## ntl-3 NOT-Like (Yeast CCR4/NOT complex component) in Caenorhabditis elegans

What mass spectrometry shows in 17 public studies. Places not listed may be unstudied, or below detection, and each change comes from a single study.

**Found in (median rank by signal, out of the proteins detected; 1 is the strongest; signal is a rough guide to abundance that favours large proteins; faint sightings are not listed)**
- whole animal: no. 1300 of 5000 (3 studies, 990 to 2600)
- whole organism: no. 1300 of 4500 (5 studies, 910 to 1900)
- embryo: no. 860 of 1900 (1 study)
- gonad: no. 1000 of 2500 (1 study)
- young adult: no. 1600 of 5200 (2 studies, 1200 to 2100)
- whole body: no. 2000 of 5100 (4 studies, 1500 to 2200)

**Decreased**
- day 15 vs day 1 of adulthood, wild type, in whole adult C. elegans worms: 2.4× (n=4)

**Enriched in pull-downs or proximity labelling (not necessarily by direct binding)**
- SUTU-7::TurboID pull-down vs SEC-61.B TurboID control, in streptavidin pull-downs of biotinylated proteins from whole L4/young adult Caenorhabditis elegans MP3 strain: 4× (n=3)

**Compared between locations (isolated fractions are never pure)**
- gonad vs intestine, tissue pooled from five worms, in Caenorhabditis elegans: 11× higher (n=4)